Title: CAAX prenyl protease (ZMPSTE24), Sus scrofa

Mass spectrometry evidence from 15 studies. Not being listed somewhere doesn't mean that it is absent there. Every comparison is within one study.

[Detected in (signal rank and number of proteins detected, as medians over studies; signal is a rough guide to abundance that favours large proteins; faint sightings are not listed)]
* anterior pituitary cells	rank 990 of 6400 (1 study)
* pancreatic ductal organoids	rank 1900 of 8300 (1 study)
* endometrium	rank 1600 of 5100 (1 study)
* caudate nucleus	rank 2000 of 5100 (1 study)
* lung	rank 2500 of 6100 (1 study)
* granulosa cells	rank 1900 of 3100 (1 study)
* pituitary gland	rank 2700 of 6400 (1 study)
* pancreas	rank 2800 of 6500 (2 studies, 2700 to 3000)
* cecum	rank 2100 of 3500 (1 study)
* kidney	rank 2100 of 3300 (1 study)
* heart left ventricle	rank 2200 of 3500 (1 study)
* liver	rank 2800 of 5600 (1 study)
* longissimus dorsi muscle	rank 2700 of 5100 (1 study)
* lung	rank 2900 of 4600 (1 study)
* cerebral cortex	rank 3100 of 4600 (1 study)